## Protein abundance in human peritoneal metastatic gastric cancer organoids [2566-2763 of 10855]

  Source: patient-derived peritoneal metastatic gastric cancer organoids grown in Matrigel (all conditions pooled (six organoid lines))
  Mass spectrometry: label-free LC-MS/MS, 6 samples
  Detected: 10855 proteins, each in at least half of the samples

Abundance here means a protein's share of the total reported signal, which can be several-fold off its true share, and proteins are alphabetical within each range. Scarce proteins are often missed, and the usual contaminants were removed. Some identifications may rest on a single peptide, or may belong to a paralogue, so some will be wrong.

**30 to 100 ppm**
ABCC1 (Multidrug resistance-associated protein 1) [P33527]; ABCF3 (ATP-binding cassette sub-family F member 3) [Q9NUQ8]; ACAD10 (Acyl-CoA dehydrogenase family member 10) [Q6JQN1]; ADO (2-aminoethanethiol dioxygenase) [Q96SZ5]; ADSL (Adenylosuccinate lyase) [P30566]; AFDN (Afadin) [P55196]; AGA (N(4)-(beta-N-acetylglucosaminyl)-L-asparaginase) [P20933]; AKAP8 (A-kinase anchor protein 8) [O43823]; ALDH16A1 (Aldehyde dehydrogenase family 16 member A1) [Q8IZ83].
ALDH1A3 (Retinaldehyde dehydrogenase 3) [P47895]; ANLN (Anillin) [Q9NQW6]; AP3D1 (AP-3 complex subunit delta-1) [O14617]; AQR (RNA helicase aquarius) [O60306]; ARGLU1 (Arginine and glutamate-rich protein 1) [Q9NWB6]; ARMC1 (Armadillo repeat-containing protein 1) [Q9NVT9]; ARSA (Arylsulfatase A) [P15289]; ASH2L (Set1/Ash2 histone methyltransferase complex subunit ASH2) [Q9UBL3]; ATF1 (Cyclic AMP-dependent transcription factor ATF-1) [P18846].
BCS1L (Mitochondrial chaperone BCS1) [Q9Y276]; BIN1 (Myc box-dependent-interacting protein 1) [O00499]; BROX (BRO1 domain-containing protein BROX) [Q5VW32]; BYSL (Bystin) [Q13895]; CDCA7 (Cell division cycle-associated protein 7) [Q9BWT1]; CERS6 (Ceramide synthase 6) [Q6ZMG9]; CHID1 (Chitinase domain-containing protein 1) [Q9BWS9]; CHMP3 (Charged multivesicular body protein 3) [Q9Y3E7]; CHRAC1 (Chromatin accessibility complex protein 1) [Q9NRG0].
CLCC1 (Chloride channel CLIC-like protein 1) [Q96S66]; COL18A1 (Collagen alpha-1(XVIII) chain) [P39060]; COX20 (Cytochrome c oxidase assembly protein COX20, mitochondrial) [Q5RI15]; CPVL (Probable serine carboxypeptidase CPVL) [Q9H3G5]; CSNK1D (Casein kinase I isoform delta) [P48730]; CZIB (CXXC motif containing zinc binding protein) [Q9NWV4]; DCAF13 (DDB1- and CUL4-associated factor 13) [Q9NV06]; DCP1A (mRNA-decapping enzyme 1A) [Q9NPI6]; DCTN3 (Dynactin subunit 3) [O75935].
DDX24 (ATP-dependent RNA helicase DDX24) [Q9GZR7]; DDX41 (Probable ATP-dependent RNA helicase DDX41) [Q9UJV9]; DDX52 (Probable ATP-dependent RNA helicase DDX52) [Q9Y2R4]; DHFR (Dihydrofolate reductase) [P00374]; DHRS7B (Dehydrogenase/reductase SDR family member 7B) [Q6IAN0]; DPM3 (Dolichol-phosphate mannosyltransferase subunit 3) [Q9P2X0]; DR1 (Protein Dr1) [Q01658]; EDC3 (Enhancer of mRNA-decapping protein 3) [Q96F86]; EEF2K (Eukaryotic elongation factor 2 kinase) [O00418].
EIF2B5 (Translation initiation factor eIF2B subunit epsilon) [Q13144]; EML2 (Echinoderm microtubule-associated protein-like 2) [O95834]; ENAH (Protein enabled homolog) [Q8N8S7]; ERGIC2 (Endoplasmic reticulum-Golgi intermediate compartment protein 2) [Q96RQ1]; ERLEC1 (Endoplasmic reticulum lectin 1) [Q96DZ1]; EXOC4 (Exocyst complex component 4) [Q96A65]; FADD (FAS-associated death domain protein) [Q13158]; FAM210A (Protein FAM210A) [Q96ND0]; FERMT1 (Fermitin family homolog 1) [Q9BQL6].
FMO5 (Flavin-containing monooxygenase 5) [P49326]; FMR1 (Fragile X messenger ribonucleoprotein 1) [Q06787]; FN3KRP (Ketosamine-3-kinase) [Q9HA64]; FUT6 (4-galactosyl-N-acetylglucosaminide 3-alpha-L-fucosyltransferase FUT6) [P51993]; FUT8 (Alpha-(1,6)-fucosyltransferase) [Q9BYC5]; GADD45GIP1 (Large ribosomal subunit protein mL64) [Q8TAE8]; GATAD2A (Transcriptional repressor p66-alpha) [Q86YP4]; GBF1 (Golgi-specific brefeldin A-resistance guanine nucleotide exchange factor 1) [Q92538]; GGT1 (Glutathione hydrolase 1 proenzyme) [P19440].
GK (Glycerol kinase) [P32189]; GNL3L (Guanine nucleotide-binding protein-like 3-like protein) [Q9NVN8]; GOLIM4 (Golgi integral membrane protein 4) [O00461]; GOLM2 (Protein GOLM2) [Q6P4E1]; GOLPH3L (Golgi phosphoprotein 3-like) [Q9H4A5]; GPKOW (G-patch domain and KOW motifs-containing protein) [Q92917]; GPX3 (Glutathione peroxidase 3) [P22352]; GRWD1 (Glutamate-rich WD repeat-containing protein 1) [Q9BQ67]; GSDMD (Gasdermin-D) [P57764].
GSTA1 (Glutathione S-transferase A1) [P08263]; GTF3C5 (General transcription factor 3C polypeptide 5) [Q9Y5Q8]; HAGH (Hydroxyacylglutathione hydrolase, mitochondrial) [Q16775]; HBS1L (HBS1-like protein) [Q9Y450]; HMGN4 (High mobility group nucleosome-binding domain-containing protein 4) [O00479]; HSPA14 (Heat shock 70 kDa protein 14) [Q0VDF9]; IAH1 (Isoamyl acetate-hydrolyzing esterase 1 homolog) [Q2TAA2]; IDI1 (Isopentenyl-diphosphate Delta-isomerase 1) [Q13907]; IFI30 (Gamma-interferon-inducible lysosomal thiol reductase) [P13284].
INTS14 (Integrator complex subunit 14) [Q96SY0]; IPO9 (Importin-9) [Q96P70]; IRF6 (Interferon regulatory factor 6) [O14896]; ISCU (Iron-sulfur cluster assembly enzyme ISCU) [Q9H1K1]; ITGA3 (Integrin alpha-3) [P26006]; ITGAV (Integrin alpha-V) [P06756]; ITPRIPL2 (Inositol 1,4,5-trisphosphate receptor-interacting protein-like 2) [Q3MIP1]; KDM2A (Lysine-specific demethylase 2A) [Q9Y2K7]; KDSR (3-ketodihydrosphingosine reductase) [Q06136].
KLC1 (Kinesin light chain 1) [Q07866]; LDAH (Lipid droplet-associated hydrolase) [Q9H6V9]; LIG3 (DNA ligase 3) [P49916]; LIN52 (Protein lin-52 homolog) [Q52LA3]; LSM14A (Protein LSM14 homolog A) [Q8ND56]; LSM7 (U6 snRNA-associated Sm-like protein LSm7) [Q9UK45]; MAP1S (Microtubule-associated protein 1S) [Q66K74]; MCCC1 (Methylcrotonoyl-CoA carboxylase subunit alpha, mitochondrial) [Q96RQ3]; MED8 (Mediator of RNA polymerase II transcription subunit 8) [Q96G25].
MIA3 (Transport and Golgi organization protein 1 homolog) [Q5JRA6]; MSN (Moesin) [P26038]; MTPN (Myotrophin) [P58546]; MYO18B (Unconventional myosin-XVIIIb) [Q8IUG5]; MYO5B (Unconventional myosin-Vb) [Q9ULV0]; NAA50 (N-alpha-acetyltransferase 50) [Q9GZZ1]; NCOA5 (Nuclear receptor coactivator 5) [Q9HCD5]; NDUFB7 (NADH dehydrogenase [ubiquinone] 1 beta subcomplex subunit 7) [P17568]; NENF (Neudesin) [Q9UMX5].
NEU1 (Sialidase-1) [Q99519]; NLN (Neurolysin, mitochondrial) [Q9BYT8]; NOB1 (RNA-binding protein NOB1) [Q9ULX3]; NOC3L (Nucleolar complex protein 3 homolog) [Q8WTT2]; NPLOC4 (Nuclear protein localization protein 4 homolog) [Q8TAT6]; NUBP1 (Cytosolic Fe-S cluster assembly factor NUBP1) [P53384]; NUP160 (Nuclear pore complex protein Nup160) [Q12769]; NUP62 (Nuclear pore glycoprotein p62) [P37198]; OCLN (Occludin) [Q16625].
OGFR (Opioid growth factor receptor) [Q9NZT2]; PAIP1 (Polyadenylate-binding protein-interacting protein 1) [Q9H074]; PARP14 (Protein mono-ADP-ribosyltransferase PARP14) [Q460N5]; PARP9 (Protein mono-ADP-ribosyltransferase PARP9) [Q8IXQ6]; PC (Pyruvate carboxylase, mitochondrial) [P11498]; PDHX (Pyruvate dehydrogenase protein X component, mitochondrial) [O00330]; PDZD11 (PDZ domain-containing protein 11) [Q5EBL8]; PEF1 (Peflin) [Q9UBV8]; PELP1 (Proline-, glutamic acid- and leucine-rich protein 1) [Q8IZL8].
PFKFB2 (6-phosphofructo-2-kinase/fructose-2,6-bisphosphatase 2) [O60825]; PIPOX (Peroxisomal sarcosine oxidase) [Q9P0Z9]; PITHD1 (PITH domain-containing protein 1) [Q9GZP4]; PNO1 (RNA-binding protein PNO1) [Q9NRX1]; PNPO (Pyridoxine-5'-phosphate oxidase) [Q9NVS9]; POLD2 (DNA polymerase delta subunit 2) [P49005]; POLE3 (DNA polymerase epsilon subunit 3) [Q9NRF9]; POLR2K (DNA-directed RNA polymerases I, II, and III subunit RPABC4) [P53803]; PPAN (Suppressor of SWI4 1 homolog) [Q9NQ55].
PPIL3 (Peptidyl-prolyl cis-trans isomerase-like 3) [Q9H2H8]; PPP1R10 (Serine/threonine-protein phosphatase 1 regulatory subunit 10) [Q96QC0]; PPP1R14B (Protein phosphatase 1 regulatory subunit 14B) [Q96C90]; PPP2R5C (Serine/threonine-protein phosphatase 2A 56 kDa regulatory subunit gamma isoform) [Q13362]; PRPF38B (Pre-mRNA-splicing factor 38B) [Q5VTL8]; PUS1 (Pseudouridylate synthase 1 homolog) [Q9Y606]; PUS7 (Pseudouridylate synthase 7 homolog) [Q96PZ0]; PXN (Paxillin) [P49023]; RBM22 (Pre-mRNA-splicing factor RBM22) [Q9NW64].
RBM42 (RNA-binding protein 42) [Q9BTD8]; RFC2 (Replication factor C subunit 2) [P35250]; RFT1 (Man(5)GlcNAc(2)-PP-dolichol translocation protein RFT1) [Q96AA3]; RNF114 (E3 ubiquitin-protein ligase RNF114) [Q9Y508]; ROMO1 (Reactive oxygen species modulator 1) [P60602]; RPIA (Ribose-5-phosphate isomerase) [P49247]; RTN4IP1 (NAD(P)H oxidoreductase RTN4IP1, mitochondrial) [Q8WWV3]; RUFY1 (RUN and FYVE domain-containing protein 1) [Q96T51]; RUSF1 (RUS family member 1) [Q96GQ5].
SART1 (U4/U6.U5 tri-snRNP-associated protein 1) [O43290]; SCAF8 (SR-related and CTD-associated factor 8) [Q9UPN6]; SCO2 (Protein SCO2 homolog, mitochondrial) [O43819]; SEC24A (Protein transport protein Sec24A) [O95486]; SEH1L (Nucleoporin SEH1) [Q96EE3]; SEL1L (Protein sel-1 homolog 1) [Q9UBV2]; SELENOT (Thioredoxin reductase-like selenoprotein T) [P62341]; SERPINF1 (Pigment epithelium-derived factor) [P36955]; SH3GLB1 (Endophilin-B1) [Q9Y371].
SLC7A1 (High affinity cationic amino acid transporter 1) [P30825]; SLTM (SAFB-like transcription modulator) [Q9NWH9]; SNX1 (Sorting nexin-1) [Q13596]; SNX27 (Sorting nexin-27) [Q96L92]; SPATS2L (SPATS2-like protein) [Q9NUQ6]; SPTBN2 (Spectrin beta chain, non-erythrocytic 2) [O15020]; SRXN1 (Sulfiredoxin-1) [Q9BYN0]; STRN (Striatin) [O43815]; STX12 (Syntaxin-12) [Q86Y82].
STX4 (Syntaxin-4) [Q12846]; SUPV3L1 (ATP-dependent RNA helicase SUPV3L1, mitochondrial) [Q8IYB8]; TACO1 (Translational activator of cytochrome c oxidase 1) [Q9BSH4]; TBCB (Tubulin-folding cofactor B) [Q99426]; TBL3 (Transducin beta-like protein 3) [Q12788]; TESC (Calcineurin B homologous protein 3) [Q96BS2]; TFB1M (Dimethyladenosine transferase 1, mitochondrial) [Q8WVM0]; THOP1 (Thimet oligopeptidase) [P52888]; TIMM9 (Mitochondrial import inner membrane translocase subunit Tim9) [Q9Y5J7].
TIPRL (TIP41-like protein) [O75663]; TMEM123 (Porimin) [Q8N131]; TMEM165 (Putative divalent cation/proton antiporter TMEM165) [Q9HC07]; TMEM63A (Mechanosensitive cation channel TMEM63A) [O94886]; TMEM68 (DGAT1/2-independent enzyme synthesizing storage lipids) [Q96MH6]; TMEM87A (Transmembrane protein 87A) [Q8NBN3]; TMSB10 (Thymosin beta-10) [P63313]; TNKS1BP1 (182 kDa tankyrase-1-binding protein) [Q9C0C2]; TOR1AIP2.
TOR4A (Torsin-4A) [Q9NXH8]; TP53RK (EKC/KEOPS complex subunit TP53RK) [Q96S44]; TRAM1 (Translocating chain-associated membrane protein 1) [Q15629]; UBE2E1 (Ubiquitin-conjugating enzyme E2 E1) [P51965]; UBTF (Nucleolar transcription factor 1) [P17480]; UBXN4 (UBX domain-containing protein 4) [Q92575]; VPS33A (Vacuolar protein sorting-associated protein 33A) [Q96AX1]; XPO5 (Exportin-5) [Q9HAV4]; ZNF326 (DBIRD complex subunit ZNF326) [Q5BKZ1].